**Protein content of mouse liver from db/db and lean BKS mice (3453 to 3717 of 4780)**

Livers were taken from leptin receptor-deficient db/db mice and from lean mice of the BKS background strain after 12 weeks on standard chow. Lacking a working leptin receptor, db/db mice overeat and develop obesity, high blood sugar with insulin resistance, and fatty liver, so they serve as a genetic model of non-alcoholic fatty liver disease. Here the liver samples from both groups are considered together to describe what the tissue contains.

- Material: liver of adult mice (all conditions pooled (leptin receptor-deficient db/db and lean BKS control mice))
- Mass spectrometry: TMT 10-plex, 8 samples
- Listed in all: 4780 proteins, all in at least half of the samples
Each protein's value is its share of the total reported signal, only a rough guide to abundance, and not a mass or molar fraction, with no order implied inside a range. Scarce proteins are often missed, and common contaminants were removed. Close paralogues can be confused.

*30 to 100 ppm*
gene	name
Abcb1a/Abcb1b	ATP-dependent translocase ABCB1
Actc1/Acta1	Actin, alpha cardiac muscle 1
Actr10	Actin-related protein 10
Adam23	Disintegrin and metalloproteinase domain-containing protein 23
Adam9	Disintegrin and metalloproteinase domain-containing protein 9
Adgrl2	Adhesion G protein-coupled receptor L2
Aftph	Aftiphilin
Agps	Alkyldihydroxyacetonephosphate synthase, peroxisomal
Alkbh3	Alpha-ketoglutarate-dependent dioxygenase alkB homolog 3
Ano10	Anoctamin-10
Aqp1	Aquaporin-1
Arfgap1	ADP-ribosylation factor GTPase-activating protein 1
Arhgap17	Rho GTPase-activating protein 17
Arl5a/Arl5b	ADP-ribosylation factor-like protein 5A
Arl6ip5	PRA1 family protein 3
Atg2b	Autophagy-related protein 2 homolog B
Atxn7l3b	Ataxin-7-like protein 3B
Bcr	Breakpoint cluster region protein
Bdh2	Dehydrogenase/reductase SDR family member 6
Bid	BH3-interacting domain death agonist
Btd	Biotinidase
Bud23	18S rRNA (guanine-N(7))-methyltransferase
C1ra/C1rb	Complement C1r-A subcomponent
Cadm1	Cell adhesion molecule 1
Card19	Caspase recruitment domain-containing protein 19
Cars2	Probable cysteine--tRNA ligase, mitochondrial
Cc2d1a	Coiled-coil and C2 domain-containing protein 1A
Ccnt1	Cyclin-T1
Cdk5	Cyclin-dependent kinase 5
Cdk9	Cyclin-dependent kinase 9
Cdkn2aip	CDKN2A-interacting protein
Cdv3	Protein CDV3
Cert1	Ceramide transfer protein
Chchd4	Mitochondrial intermembrane space import and assembly protein 40
Chd7/Chd8	Chromodomain-helicase-DNA-binding protein 7
Chmp5	Charged multivesicular body protein 5
Cirbp	Cold-inducible RNA-binding protein
Cnn3	Calponin-3
Cog3	Conserved oligomeric Golgi complex subunit 3
Cog5	Conserved oligomeric Golgi complex subunit 5
Col4a1	Collagen alpha-1(IV) chain
Commd2	COMM domain-containing protein 2
Cops7b	COP9 signalosome complex subunit 7b
Cox7a1	Cytochrome c oxidase subunit 7A1, mitochondrial
Cpa1	Carboxypeptidase A1
Ctbs	Di-N-acetylchitobiase
Ctnnbl1	Beta-catenin-like protein 1
Cyb5r1	NADH-cytochrome b5 reductase 1
Cybc1	Cytochrome b-245 chaperone 1
Cyp20a1	Cytochrome P450 20A1
Cyp26a1	Cytochrome P450 26A1
Dennd1a	DENN domain-containing protein 1A
Depdc7	DEP domain-containing protein 7
Dnajb1	DnaJ homolog subfamily B member 1
Dock1	Dedicator of cytokinesis protein 1
Dock8	Dedicator of cytokinesis protein 8
Dpf2	Zinc finger protein ubi-d4
Dpy19l1	Protein C-mannosyl-transferase DPY19L1
Echdc3	Enoyl-CoA hydratase domain-containing protein 3, mitochondrial
Ecsit	Evolutionarily conserved signaling intermediate in Toll pathway, mitochondrial
Eif2b5	Translation initiation factor eIF2B subunit epsilon
Elmod2	ELMO domain-containing protein 2
Emc4	ER membrane protein complex subunit 4
Enoph1	Enolase-phosphatase E1
Eogt	EGF domain-specific O-linked N-acetylglucosamine transferase
Esyt2	Extended synaptotagmin-2
Exosc7	Exosome complex exonuclease RRP42
F13a1	Coagulation factor XIII A chain
Fam210a	Protein FAM210A
Fam83h	Protein FAM83H
Fcer1g	High affinity immunoglobulin epsilon receptor subunit gamma
Fhod1	FH1/FH2 domain-containing protein 1
G6pc1	Glucose-6-phosphatase catalytic subunit 1
Gabarapl2	Gamma-aminobutyric acid receptor-associated protein-like 2
Gar1	H/ACA ribonucleoprotein complex subunit 1
Get4	Golgi to ER traffic protein 4 homolog
Ggh	Gamma-glutamyl hydrolase
Glb1	Beta-galactosidase
Gpc6	Glypican-6
Gsk3a	Glycogen synthase kinase-3 alpha
Gtf2b	Transcription initiation factor IIB
Gtpbp4	GTP-binding protein 4
Gtpbp8	GTP-binding protein 8
H3c2/H3c1/H3-3a/…	Histone H3.2
Habp2	Factor VII-activating protease
Hcls1	Hematopoietic lineage cell-specific protein
Herpud1	Homocysteine-responsive endoplasmic reticulum-resident ubiquitin-like domain member 1 protein
Hexim1	Protein HEXIM1
Hip1	Huntingtin-interacting protein 1
Hsd17b7	3-keto-steroid reductase/17-beta-hydroxysteroid dehydrogenase 7
Ibtk	Inhibitor of Bruton tyrosine kinase
Isg15	Ubiquitin-like protein ISG15
Itgal	Integrin alpha-L
Itgav	Integrin alpha-V
Itprid2	Protein ITPRID2
Kat8	Histone acetyltransferase KAT8
Kgd4	Alpha-ketoglutarate dehydrogenase component 4
Klhdc4	Kelch domain-containing protein 4
Krr1	KRR1 small subunit processome component homolog
Las1l	Ribosomal biogenesis protein LAS1L
Lcat	Phosphatidylcholine-sterol acyltransferase
Lims2	LIM and senescent cell antigen-like-containing domain protein 2
Lmbrd2	G-protein coupled receptor-associated protein LMBRD2
Lyar	Cell growth-regulating nucleolar protein
Lyrm7	Complex III assembly factor LYRM7
Maea	E3 ubiquitin-protein transferase MAEA
Masp1	Mannan-binding lectin serine protease 1
Mavs	Mitochondrial antiviral-signaling protein
Mcrip2	MAPK regulated corepressor interacting protein 2
Mgat2	Alpha-1,6-mannosyl-glycoprotein 2-beta-N-acetylglucosaminyltransferase
Mgmt	Methylated-DNA--protein-cysteine methyltransferase
Mical3	[F-actin]-monooxygenase MICAL3
Mid1ip1	Mid1-interacting protein 1
Mmaa	Methylmalonic aciduria type A homolog, mitochondrial
Mme	Neprilysin
Mob1a/Mob1b	MOB kinase activator 1A
Mpp7	MAGUK p55 subfamily member 7
Mrpl10	Large ribosomal subunit protein uL10m
Mrpl40	Large ribosomal subunit protein mL40
Mrpl45	Large ribosomal subunit protein mL45
Mrpl57	Large ribosomal subunit protein mL63
Mrps17	Small ribosomal subunit protein uS17m
Mrps2	Small ribosomal subunit protein uS2m
Mrps34	Small ribosomal subunit protein mS34
Mt1	Metallothionein-1
Mtg1	Mitochondrial ribosome-associated GTPase 1
Myo5b	Unconventional myosin-Vb
Nat8f5	Probable N-acetyltransferase family 8 member 5
Ndufa4	Cytochrome c oxidase subunit NDUFA4
Ndufb3	NADH dehydrogenase [ubiquinone] 1 beta subcomplex subunit 3
Ndufb6	NADH dehydrogenase [ubiquinone] 1 beta subcomplex subunit 6
Necab1	N-terminal EF-hand calcium-binding protein 1
Nectin1	Nectin-1
Nme7	Nucleoside diphosphate kinase homolog 7
Nod2	Nucleotide-binding oligomerization domain-containing protein 2
Nosip	Nitric oxide synthase-interacting protein
Nt5dc1	5'-nucleotidase domain-containing protein 1
Nup85	Nuclear pore complex protein Nup85
Ocln	Occludin
Oma1	Metalloendopeptidase OMA1, mitochondrial
Otud4	OTU domain-containing protein 4
Paf1	RNA polymerase II-associated factor 1 homolog
Pals1	Protein PALS1
Paox	Peroxisomal N(1)-acetyl-spermine/spermidine oxidase
Papola/Papolb	Poly(A) polymerase alpha
Paqr9	Membrane progesterone receptor epsilon
Patl1	Protein PAT1 homolog 1
Pbxip1	Pre-B-cell leukemia transcription factor-interacting protein 1
Pdcd10	Programmed cell death protein 10
Pdcl	Phosducin-like protein
Pde2a	cGMP-dependent 3',5'-cyclic phosphodiesterase
Pea15	Astrocytic phosphoprotein PEA-15
Pex11b	Peroxisomal membrane protein 11B
Pex11g	Peroxisomal membrane protein 11C
Pgghg	Protein-glucosylgalactosylhydroxylysine glucosidase
Pi4k2a	Phosphatidylinositol 4-kinase type 2-alpha
Pi4k2b	Phosphatidylinositol 4-kinase type 2-beta
Pikfyve	1-phosphatidylinositol 3-phosphate 5-kinase
Pip4k2b	Phosphatidylinositol 5-phosphate 4-kinase type-2 beta
Pip4k2c	Phosphatidylinositol 5-phosphate 4-kinase type-2 gamma
Pld4	5'-3' exonuclease PLD4
Plod1	Procollagen-lysine,2-oxoglutarate 5-dioxygenase 1
Plscr2	Phospholipid scramblase 2
Plxna4	Plexin-A4
Polr2c	DNA-directed RNA polymerase II subunit RPB3
Ppm1k	Protein phosphatase Mn(2+)-dependent 1K
Prpf38b	Pre-mRNA-splicing factor 38B
Ptbp2	Polypyrimidine tract-binding protein 2
Ptp4a1	Protein tyrosine phosphatase type IVA 1
Ptpn1	Tyrosine-protein phosphatase non-receptor type 1
Ptpn9	Tyrosine-protein phosphatase non-receptor type 9
Ptpra	Receptor-type tyrosine-protein phosphatase alpha
Pvalb	Parvalbumin alpha
Qrsl1	Glutamyl-tRNA(Gln) amidotransferase subunit A, mitochondrial
Rabgef1	Rab5 GDP/GTP exchange factor
Raf1/Braf	RAF proto-oncogene serine/threonine-protein kinase
Ralgapa2	Ral GTPase-activating protein subunit alpha-2
Rap2a/Rap2b	Ras-related protein Rap-2a
Raver1	Ribonucleoprotein PTB-binding 1
Rb1cc1	RB1-inducible coiled-coil protein 1
Rbck1	RanBP-type and C3HC4-type zinc finger-containing protein 1
Reep3	Receptor expression-enhancing protein 3
Rilp	Rab-interacting lysosomal protein
Riox2	Ribosomal oxygenase 2
Rnf25	E3 ubiquitin-protein ligase RNF25
Rps28	Small ribosomal subunit protein eS28
Rptor	Regulatory-associated protein of mTOR
Rragc/Rragd	Ras-related GTP-binding protein C
Rrm1	Ribonucleoside-diphosphate reductase large subunit
Rtn1	Reticulon-1
S100a9	Protein S100-A9
Samd9l	Sterile alpha motif domain-containing protein 9-like
Sart1	U4/U6.U5 tri-snRNP-associated protein 1
Scamp4	Secretory carrier-associated membrane protein 4
Scamp5	Secretory carrier-associated membrane protein 5
Sdhaf4	Succinate dehydrogenase assembly factor 4, mitochondrial
Sec11a	Signal peptidase complex catalytic subunit SEC11A
Selenop	Selenoprotein P
Sema4g	Semaphorin-4G
Serpina6	Corticosteroid-binding globulin
Sgpp1	Sphingosine-1-phosphate phosphatase 1
Shroom1	Protein Shroom1
Siglec1	Sialoadhesin
Skt	Sickle tail protein
Slc25a32	Solute carrier family 25 member 32
Slc2a9	Solute carrier family 2, facilitated glucose transporter member 9
Slc44a2	Choline transporter-like protein 2
Slc67a1	Solute carrier family 22 member 18
Smarcb1	SWI/SNF-related matrix-associated actin-dependent regulator of chromatin subfamily B member 1
Smpdl3a	Cyclic GMP-AMP phosphodiesterase SMPDL3A
Snca	Alpha-synuclein
Snrk	SNF-related serine/threonine-protein kinase
Snx17	Sorting nexin-17
Sqle	Squalene monooxygenase
Ssr3	Translocon-associated protein subunit gamma
Stk38	Serine/threonine-protein kinase 38
Stradb	STE20-related kinase adapter protein beta
Strn4	Striatin-4
Stx2	Syntaxin-2
Sun2	SUN domain-containing protein 2
Surf1	Surfeit locus protein 1
Sypl1	Synaptophysin-like protein 1
Tapbpl	Tapasin-related protein
Tapt1	Transmembrane anterior posterior transformation protein 1
Tbc1d22a	TBC1 domain family member 22A
Tbl1x	F-box-like/WD repeat-containing protein TBL1X
Tbrg4	FAST kinase domain-containing protein 4
Tfip11	Tuftelin-interacting protein 11
Thoc2	THO complex subunit 2
Tigar	Fructose-2,6-bisphosphatase TIGAR
Timm29	Mitochondrial import inner membrane translocase subunit Tim29
Tle1/Tle4	Transducin-like enhancer protein 1
Tmbim6	Bax inhibitor 1
Tmem205	Transmembrane protein 205
Tmem245	Transmembrane protein 245
Tmem86b	Lysoplasmalogenase TMEM86B
Tmf1	TATA element modulatory factor
Tomm40l	Mitochondrial import receptor subunit TOM40B
Trabd	TraB domain-containing protein
Trappc11	Trafficking protein particle complex subunit 11
Trim21	E3 ubiquitin-protein ligase TRIM21
Trmt1	tRNA (guanine(26)-N(2))-dimethyltransferase
Trmt6	tRNA (adenine(58)-N(1))-methyltransferase non-catalytic subunit TRM6
Tsr2	Pre-rRNA-processing protein TSR2 homolog
Ttn	Titin
Tut1	Speckle targeted PIP5K1A-regulated poly(A) polymerase
U2af1/U2af1l4	Splicing factor U2AF 35 kDa subunit
Ubac1	Ubiquitin-associated domain-containing protein 1
Ube2l6	Ubiquitin/ISG15-conjugating enzyme E2 L6
Ube4b	Ubiquitin conjugation factor E4 B
Uevld	Ubiquitin-conjugating enzyme E2 variant 3
Upp2	Uridine phosphorylase 2
Usp33	Ubiquitin carboxyl-terminal hydrolase 33
Utp18	U3 small nucleolar RNA-associated protein 18 homolog
Vps41	Vacuolar protein sorting-associated protein 41 homolog
Vps51	Vacuolar protein sorting-associated protein 51 homolog
Vwf	von Willebrand factor
Wapl	Wings apart-like protein homolog
Wars2	Tryptophan--tRNA ligase, mitochondrial
Wasf2	Actin-binding protein WASF2
Washc3	WASH complex subunit 3
Wdr77	Methylosome protein WDR77
Xpo5	Exportin-5
Xrn1	5'-3' exoribonuclease 1
Znf207	BUB3-interacting and GLEBS motif-containing protein ZNF207